**Proteome of human iPSCs at day 12 of transcription-factor-boosted hepatogenic differentiation compared with undifferentiated cells (rows 1–299 of 1196)**

Human induced pluripotent stem cells were differentiated towards hepatocytes with a staged cytokine protocol (Activin A and WNT3a, then BMP4, then acidic FGF), in a variant called HC3X. In this variant, doxycycline induces transgenes for the liver transcription factors HNF1, PROX1 and FOXA3 from day 4, and the medium is enriched with amino acids from day 12. Whole-cell lysates at day 12 were compared with undifferentiated cells at day 0.

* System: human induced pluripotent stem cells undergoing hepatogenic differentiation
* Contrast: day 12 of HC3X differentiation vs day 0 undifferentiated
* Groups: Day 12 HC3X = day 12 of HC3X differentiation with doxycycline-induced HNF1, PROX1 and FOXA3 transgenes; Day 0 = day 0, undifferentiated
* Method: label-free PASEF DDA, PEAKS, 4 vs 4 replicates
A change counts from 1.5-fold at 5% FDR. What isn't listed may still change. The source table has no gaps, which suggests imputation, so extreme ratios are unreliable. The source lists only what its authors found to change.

Of 1257 proteins tested, 521 were higher and 675 lower in “Day 12 HC3X” than in “Day 0”.

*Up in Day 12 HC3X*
* Aldehyde dehydrogenase 1A1 (ALDH1A1)  160×
* Neuroblast differentiation-associated protein AHNAK (AHNAK)  94×
* 4-aminobutyrate aminotransferase, mitochondrial (ABAT)  81×
* Annexin A4 (ANXA4)  60×
* Hydroxymethylglutaryl-CoA synthase, mitochondrial (HMGCS2)  43×
* Epididymis secretory sperm binding protein Li 78p (HEL-S-78p)  40×
* Carbonic anhydrase 2 (CA2)  34×
* Hydroxysteroid dehydrogenase-like protein 2 (HSDL2)  29×
* Villin-1 (VIL1)  28×
* Vimentin (VIM)  28×
* Leukotriene B4 12-hydroxydehydrogenase isoform CRA_a (LTB4DH)  27×
* 3-ketoacyl-CoA thiolase, peroxisomal (ACAA1)  25×
* Short/branched chain specific acyl-CoA dehydrogenase, mitochondrial (ACADSB)  24×
* Protein S100-A13 (S100A13)  24×
* Thiosulfate sulfurtransferase (TST)  24×
* Glutathione S-transferase kappa 1 (GSTK1)  21×
* Fructosamine-3-kinase (FN3K)  18×
* Galactose mutarotase (GALM)  17×
* Glutamate dehydrogenase 1, mitochondrial (GLUD1)  15×
* Carbamoyl-phosphate synthetase 1 mitochondrial isoform CRA_a (CPS1)  15×
* Apolipoprotein E (APOE)  13×
* Ribosomal protein S6 kinase alpha-3 (RPS6KA3)  13×
* Tubulin beta-4A chain (TUBB4A)  12×
* Cathepsin Z (CTSZ)  12×
* Succinate--CoA ligase [GDP-forming] subunit beta, mitochondrial (SUCLG2)  12×
* cDNA FLJ60397 highly similar to Lysosomal protective protein (B4E324)  11×
* Glycine amidinotransferase, mitochondrial (GATM)  11×
* Aldehyde dehydrogenase 6 family member A1 isoform CRA_b (ALDH6A1)  11×
* Aldehyde dehydrogenase 2 family (Mitochondrial) isoform CRA_c (ALDH2)  11×
* Argininosuccinate lyase (ASL)  11×
* Lysosome membrane protein 2 (SCARB2)  10×
* Protein disulfide-isomerase A5 (PDIA5)  10×
* Clusterin (CLU)  10×
* Protein S100-A16 (S100A16)  10×
* Isoaspartyl peptidase/L-asparaginase (ASRGL1)  9.6×
* Guanidinoacetate N-methyltransferase (GAMT)  9.1×
* Plastin-2 (LCP1)  9.1×
* Prominin-1 (PROM1)  9×
* Superoxide dismutase (SOD2)  8.9×
* Beta-galactosidase (GLB1)  8.8×
* Keratin, type I cytoskeletal 19 (KRT19)  8.7×
* Collagen type XVIII alpha 1 isoform CRA_d (COL18A1)  8.4×
* Protein S100-A10 (S100A10)  8.3×
* N-acetylglucosamine-6-sulfatase (GNS)  8×
* Oxaloacetate tautomerase FAHD1, mitochondrial (FAHD1)  8×
* Aspartyl/asparaginyl beta-hydroxylase (ASPH)  7.9×
* Dehydrogenase/reductase SDR family member 7 (DHRS7)  7.9×
* NAD(P)H dehydrogenase [quinone] 1 (NQO1)  7.9×
* Rho-related GTP-binding protein RhoC (RHOC)  7.8×
* Basal cell adhesion molecule (BCAM)  7.7×
* RAP1A member of RAS oncogene family (RAP1A)  7.6×
* Adenylate kinase 4 mitochondrial (AK4)  7.6×
* UMP-CMP kinase (CMPK1)  7.5×
* Heme binding protein 1 isoform CRA_a (HEBP1)  7.5×
* Glutaredoxin-1 (GLRX)  7.5×
* Gamma-glutamyl hydrolase (GGH)  7.4×
* Nicotinate-nucleotide pyrophosphorylase [carboxylating] (QPRT)  7.2×
* Beta-hexosaminidase (B4DVA7)  7.2×
* Creatine kinase B-type (CKB)  7.2×
* V-type proton ATPase 116 kDa subunit a 1 (ATP6V0A1)  7.2×
* Heparan sulfate proteoglycan 2 (Perlecan) isoform CRA_b (HSPG2)  7×
* Fumarylacetoacetase (FAH)  7×
* Prenylcysteine oxidase 1 (PCYOX1)  7×
* Cytoplasmic aconitate hydratase (ACO1)  6.9×
* Secretory carrier-associated membrane protein (A8K769)  6.6×
* Fructose-bisphosphate aldolase C (ALDOC)  6.6×
* Aminoacylase-1 (ACY1)  6.5×
* Electron transfer flavoprotein subunit alpha, mitochondrial (ETFA)  6.5×
* Beta-hexosaminidase subunit beta (HEXB)  6.4×
* Carboxypeptidase (B3KW79)  6.3×
* 3-hydroxyisobutyrate dehydrogenase, mitochondrial (HIBADH)  6.3×
* STX12 protein (STX12)  6.3×
* Target of Myb1 membrane trafficking protein (TOM1)  6.1×
* Annexin A2 (ANXA2)  6×
* Electron transfer flavoprotein subunit beta (ETFB)  6×
* Lipoamide acyltransferase component of branched-chain alpha-keto acid dehydrogenase complex, mitochondrial (DBT)  5.9×
* Acetyl-CoA acetyltransferase, mitochondrial (ACAT1)  5.8×
* Protein disulfide-isomerase (P4HB)  5.8×
* Annexin A3 (ANXA3)  5.7×
* GTP:AMP phosphotransferase AK3 mitochondrial (AK3)  5.7×
* Very-long-chain enoyl-CoA reductase (TECR)  5.7×
* Peroxiredoxin-like 2A (PRXL2A)  5.7×
* Argininosuccinate synthase (ASS1)  5.6×
* Omega-amidase NIT2 (NIT2)  5.6×
* Plasma membrane calcium-transporting ATPase 4 (ATP2B4)  5.6×
* Glutamine synthetase (GLUL)  5.5×
* Enoyl-CoA delta isomerase 2 (ECI2)  5.5×
* Guanine nucleotide-binding protein G(I)/G(S)/G(O) subunit gamma-12 (GNG12)  5.5×
* Src substrate cortactin (CTTN)  5.5×
* Leukocyte elastase inhibitor (SERPINB1)  5.5×
* NPC intracellular cholesterol transporter 2 (NPC2)  5.5×
* Glycogen phosphorylase, brain form (PYGB)  5.4×
* Isocitrate dehydrogenase [NADP], mitochondrial (IDH2)  5.4×
* Beta-mannosidase (MANBA)  5.4×
* Protein FAM162A (FAM162A)  5.3×
* Corrinoid adenosyltransferase MMAB (MMAB)  5.3×
* Cofilin 2 (Muscle) isoform CRA_a (CFL2)  5.3×
* Medium-chain specific acyl-CoA dehydrogenase, mitochondrial (ACADM)  5.2×
* Dicarbonyl/L-xylulose reductase isoform CRA_b (DCXR)  5.2×
* Sodium/potassium-transporting ATPase subunit beta (ATP1B1)  5.2×
* Emopamil binding protein (EBP)  5.1×
* Secreted protein acidic cysteine-rich (Osteonectin) isoform CRA_a (SPARC)  5.1×
* Multifunctional fusion protein (ALDH4A1)  5.1×
* Cystathionine gamma-lyase (CTH)  5.1×
* Protein transport protein Sec24A (SEC24A)  5×
* Vesicle-associated membrane protein 3 (VAMP3)  4.9×
* Glyoxylate reductase/hydroxypyruvate reductase (GRHPR)  4.9×
* Enoyl Coenzyme A hydratase short chain 1 mitochondrial (ECHS1)  4.9×
* Carboxymethylenebutenolidase homolog (CMBL)  4.8×
* UDP-glucose 6-dehydrogenase (UGDH)  4.8×
* Aldo-keto reductase family 1 member A1 (AKR1A1)  4.8×
* Glutathione S-transferase omega-1 (GSTO1)  4.8×
* Proline dehydrogenase 1, mitochondrial (PRODH)  4.7×
* Serpin B6 (SERPINB6)  4.7×
* Surfeit 4 (SURF4)  4.7×
* Transmembrane emp24 domain-containing protein 4 (TMED4)  4.6×
* 2 4-dienoyl CoA reductase 1 mitochondrial isoform CRA_b (DECR1)  4.6×
* Dihydropteridine reductase (QDPR)  4.6×
* Tricarboxylate transport protein, mitochondrial (SLC25A1)  4.6×
* Mitogen-activated protein kinase 1 (MAPK1)  4.6×
* Glycine dehydrogenase (decarboxylating), mitochondrial (GLDC)  4.5×
* Dual specificity protein phosphatase (DUSP3)  4.5×
* Succinate--CoA ligase [ADP/GDP-forming] subunit alpha, mitochondrial (SUCLG1)  4.5×
* Cytosolic purine 5'-nucleotidase (NT5C2)  4.5×
* Glutaredoxin-related protein 5, mitochondrial (GLRX5)  4.4×
* NADH-cytochrome b5 reductase (CYB5R3)  4.4×
* Mevalonate kinase (MVK)  4.4×
* Phosphoserine phosphatase (PSPH)  4.4×
* PEPD protein (PEPD)  4.4×
* 14 kDa phosphohistidine phosphatase (PHPT1)  4.4×
* Solute carrier family 2, facilitated glucose transporter member 3 (SLC2A3)  4.4×
* Phosphoacetylglucosamine mutase (PGM3)  4.3×
* Trifunctional enzyme subunit beta, mitochondrial (HADHB)  4.3×
* ATP-binding cassette sub-family D member 3 (ABCD3)  4.3×
* Ras-related protein Rap-2c (RAP2C)  4.2×
* Enhancer of mRNA-decapping protein 4 (EDC4)  4.2×
* Aconitate hydratase, mitochondrial (ACO2)  4.2×
* Amylo-1 6-glucosidase 4-alpha-glucanotransferase (Glycogen debranching enzyme glycogen storage disease type III) isoform CRA_b (AGL)  4.2×
* Na(+)/H(+) exchange regulatory cofactor NHE-RF1 (NHERF1)  4.2×
* SCARB1 protein (SCARB1)  4.2×
* Syntaxin-binding protein 2 (STXBP2)  4.2×
* Occludin (OCLN)  4.1×
* Glutathione reductase, mitochondrial (GSR)  4.1×
* Trifunctional enzyme subunit alpha, mitochondrial (HADHA)  4.1×
* Coronin-1A (CORO1A)  4.1×
* Protein NipSnap homolog 1 (NIPSNAP1)  4×
* Adducin 3 (Gamma) isoform CRA_a (ADD3)  3.9×
* Epoxide hydrolase (EPHX1)  3.9×
* Alpha-mannosidase (Q59E90)  3.9×
* DnaJ homolog subfamily C member 3 (DNAJC3)  3.9×

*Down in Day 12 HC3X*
* Glypican-4 (GPC4)  35×
* Epididymis secretory sperm binding protein (RCC2)  29×
* Deoxyuridine 5'-triphosphate nucleotidohydrolase, mitochondrial (DUT)  26×
* Gap junction alpha-1 protein (GJA1)  19×
* Importin subunit alpha-1 (KPNA2)  19×
* PC4 and SFRS1-interacting protein (PSIP1)  17×
* Asparagine synthetase [glutamine-hydrolyzing] (ASNS)  15×
* Cyclin-dependent kinase 1 (CDK1)  14×
* Nuclear autoantigenic sperm protein (NASP)  13×
* YTH domain-containing family protein 2 (YTHDF2)  13×
* DNA replication licensing factor MCM2 (MCM2)  12×
* DNA helicase (MCM5)  11×
* Nucleolar RNA helicase 2 (DDX21)  11×
* DNA mismatch repair protein Msh2 (MSH2)  9.9×
* Proliferating cell nuclear antigen (PCNA)  9.5×
* Ribonucleoside-diphosphate reductase large subunit (RRM1)  9.5×
* Peptidyl-prolyl cis-trans isomerase FKBP4 (FKBP4)  9.5×
* DNA replication licensing factor MCM6 (MCM6)  9.3×
* Podocalyxin (PODXL)  9.2×
* DNA mismatch repair protein Msh6 (MSH6)  9×
* Drebrin (DBN1)  8.9×
* Histone acetyltransferase type B catalytic subunit (HAT1)  8.8×
* Histone-binding protein RBBP4 (RBBP4)  8.8×
* CCAAT/enhancer-binding protein zeta (CEBPZ)  8.8×
* G2/mitotic-specific cyclin-B1 (CCNB1)  8.7×
* Transcription factor BTF3 (BTF3)  8.7×
* Probable ATP-dependent RNA helicase DDX5 (DDX5)  8.5×
* MARCKS-related protein (MARCKSL1)  8.3×
* Proteasome activator complex subunit 3 (PSME3)  8.2×
* Histone deacetylase 2 (HDAC2)  7.9×
* Protein lin-28 homolog A (LIN28A)  7.9×
* Flap endonuclease 1 (FEN1)  7.6×
* Chromodomain-helicase-DNA-binding protein 4 (CHD4)  7.5×
* Importin-4 (IPO4)  7.4×
* Histone H1.3 (H1-3)  7.3×
* Adenylosuccinate synthetase isozyme 2 (ADSS2)  7.1×
* RNA cytidine acetyltransferase (NAT10)  7.1×
* High mobility group protein B3 (HMGB3)  6.8×
* FACT complex subunit SPT16 (SUPT16H)  6.8×
* Pescadillo homolog (PES1)  6.8×
* Nestin isoform CRA_c (NES)  6.7×
* Putative RNA-binding protein Luc7-like 1 (LUC7L)  6.5×
* Ribosome biogenesis regulatory protein homolog (RRS1)  6.5×
* cDNA FLJ51387 highly similar to Asparagine synthetase (glutamine-hydrolyzing) (B4DY32)  6.5×
* Methylosome subunit pICln (CLNS1A)  6.4×
* Prothymosin alpha (PTMA)  6.4×
* Ribosome biogenesis protein WDR12 (WDR12)  6.3×
* SET (SET)  6.3×
* Nucleolar and coiled-body phosphoprotein 1 (NOLC1)  6.3×
* RNA helicase (DDX18)  6.2×
* 28S rRNA (cytosine(4447)-C(5))-methyltransferase (NOP2)  6.1×
* FACT complex subunit SSRP1 (SSRP1)  6×
* Amino acid transporter (SLC1A5)  5.9×
* Nucleoplasmin-3 (NPM3)  5.9×
* 5'-3' exoribonuclease 2 (XRN2)  5.9×
* SWI/SNF-related matrix-associated actin-dependent regulator of chromatin subfamily A member 5 (SMARCA5)  5.8×
* Ribosome production factor 2 homolog (RPF2)  5.8×
* RNA-binding protein 4 (RBM4)  5.8×
* DNA helicase (MCM4)  5.7×
* Poly [ADP-ribose] polymerase 1 (PARP1)  5.5×
* GMP synthase [glutamine-hydrolyzing] (GMPS)  5.4×
* Nascent polypeptide-associated complex subunit alpha, muscle-specific form (NACA)  5.4×
* GTP-binding protein 1 (GTPBP1)  5.4×
* DNA-directed RNA polymerases I and III subunit RPAC1 (POLR1C)  5.4×
* Nucleolar GTP-binding protein 1 (GTPBP4)  5.4×
* Serine/arginine-rich splicing factor 6 (SRSF6)  5.3×
* ATP-dependent RNA helicase DDX39A (DDX39A)  5.3×
* Acidic leucine-rich nuclear phosphoprotein 32 family member E (ANP32E)  5.2×
* Heat shock 105kDa/110kDa protein 1 isoform CRA_a (HSPH1)  5.2×
* Calcyclin-binding protein (CACYBP)  5.2×
* Cytosolic acyl coenzyme A thioester hydrolase (ACOT7)  5.2×
* cDNA FLJ92810 highly similar to Homo sapiens protein phosphatase 1G (formerly 2C) magnesium-dependent gamma isoform (PPM1G) mRNA (B2R665)  5.2×
* SERPINE1 mRNA-binding protein 1 (SERBP1)  5.1×
* NudC domain-containing protein 1 (NUDCD1)  5×
* Cold shock domain containing E1 RNA-binding isoform CRA_a (CSDE1)  5×
* Neurolysin, mitochondrial (NLN)  5×
* Nucleolar protein 16 (NOP16)  4.9×
* Proteasome assembly chaperone 1 (PSMG1)  4.9×
* Heterogeneous nuclear ribonucleoprotein A/B (HNRNPAB)  4.8×
* RuvB-like helicase (RUVBL1)  4.8×
* Ribosomal L1 domain-containing protein 1 (RSL1D1)  4.8×
* Ras GTPase-activating protein-binding protein 1 (G3BP1)  4.7×
* cDNA FLJ52148 highly similar to Apoptosis inhibitor 5 (B4DDR3)  4.7×
* S-adenosylmethionine synthase isoform type-2 (MAT2A)  4.7×
* CCHC-type zinc finger nucleic acid binding protein isoform 1 (CNBP)  4.6×
* Leucine--tRNA ligase, cytoplasmic (LARS1)  4.6×
* CAD protein (CAD)  4.6×
* Calponin (CNN2)  4.6×
* Protein DEK (DEK)  4.6×
* Small ubiquitin-related modifier 1 (SUMO1)  4.5×
* Eukaryotic initiation factor 4A-I (EIF4A1)  4.5×
* Ubiquitin carboxyl-terminal hydrolase isozyme L1 (UCHL1)  4.5×
* Transcription intermediary factor 1-beta (TRIM28)  4.5×
* C-terminal-binding protein 2 (CTBP2)  4.5×
* Protein arginine N-methyltransferase 5 (PRMT5)  4.4×
* Splicing factor 3a subunit 1 120kDa isoform CRA_a (SF3A1)  4.4×
* Developmentally-regulated GTP-binding protein 1 (DRG1)  4.4×
* Tubulin beta-2B chain (TUBB2B)  4.4×
* Replication protein A 70 kDa DNA-binding subunit (RPA1)  4.4×
* Spermatid perinuclear RNA binding protein isoform 2 (STRBP)  4.3×
* RuvB-like 2 (RUVBL2)  4.3×
* AT-rich interactive domain-containing protein 3B (ARID3B)  4.3×
* cDNA FLJ61335 highly similar to Homo sapiens AT rich interactive domain 3B (BRIGHT- like) (ARID3B) mRNA (B4DQB0)  4.3×
* Probable ATP-dependent RNA helicase DDX6 (DDX6)  4.3×
* Lamina-associated polypeptide 2, isoform alpha (TMPO)  4.3×
* Probable rRNA-processing protein EBP2 (EBNA1BP2)  4.3×
* Polyadenylate-binding protein 2 (PABPN1)  4.2×
* Exosome complex component RRP4 (EXOSC2)  4.2×
* Tetratricopeptide repeat protein 1 (TTC1)  4.2×
* C-1-tetrahydrofolate synthase, cytoplasmic (MTHFD1)  4.2×
* General transcription factor IIi isoform D (GTF2I)  4.2×
* PRKC apoptosis WT1 regulator protein (PAWR)  4.2×
* Nucleoside diphosphate kinase A (NME1)  4.2×
* Protein LSM14 homolog A (LSM14A)  4.2×
* Importin-7 (IPO7)  4.1×
* CUG triplet repeat RNA binding protein 1 isoform CRA_c (CELF1)  4.1×
* Nuclear pore complex protein Nup50 (NUP50)  4×
* Ribose-phosphate pyrophosphokinase 1 (PRPS1)  4×
* DNA-directed RNA polymerase II subunit RPB1 (POLR2A)  4×
* Inosine-5'-monophosphate dehydrogenase 2 (IMPDH2)  3.9×
* T-complex protein 1 subunit beta (CCT2)  3.9×
* N-alpha-acetyltransferase 50 (NAA50)  3.9×
* U2 snRNP-associated SURP motif-containing protein (U2SURP)  3.9×
* Ubiquitin carboxyl-terminal hydrolase 10 (USP10)  3.9×
* Heat shock protein HSP 90-beta (HSP90AB1)  3.9×
* Fascin (FSCN1)  3.8×
* ATP-binding cassette sub-family E member 1 (ABCE1)  3.8×
* Selenide, water dikinase 1 (SEPHS1)  3.8×
* 3-hydroxy-3-methylglutaryl coenzyme A synthase (Q8N995)  3.8×
* rRNA 2'-O-methyltransferase fibrillarin (FBL)  3.7×
* Importin-5 (IPO5)  3.7×
* Gamma-enolase (ENO2)  3.7×
* Proliferation-associated protein 2G4 (PA2G4)  3.7×
* E3 ubiquitin-protein ligase TRIM71 (TRIM71)  3.6×
* Protein PRRC2C (PRRC2C)  3.6×
* FMR1-interacting protein NUFIP2 (NUFIP2)  3.6×
* Hsp70-binding protein 1 (HSPBP1)  3.6×
* Survival motor neuron protein (SMN1)  3.6×
* Histone-binding protein RBBP7 (RBBP7)  3.6×
* Methylosome protein WDR77 (WDR77)  3.6×
* Nuclear pore complex protein Nup93 (NUP93)  3.5×
* Transcription elongation factor A protein 1 (TCEA1)  3.5×
* Nuclear migration protein nudC (NUDC)  3.5×
* Polymerase delta-interacting protein 3 (POLDIP3)  3.5×
* ATP-dependent RNA helicase DDX42 (DDX42)  3.5×
* Phenylalanine--tRNA ligase alpha subunit (FARSA)  3.5×
* Exportin-2 (CSE1L)  3.5×
* SWI/SNF complex subunit SMARCC1 (SMARCC1)  3.5×
* Proteasome adapter and scaffold protein ECM29 (ECPAS)  3.5×

Liver metabolic enzymes lead the increases, including ALDH1A1, the urea cycle enzyme CPS1, ABAT, GLUD1 and HMGCS2. The decreases are dominated by cell-cycle and DNA replication proteins (CDK1, cyclin B1, MCM2, MCM5, MCM6, PCNA) and by markers of the pluripotent state such as podocalyxin and connexin 43 (GJA1).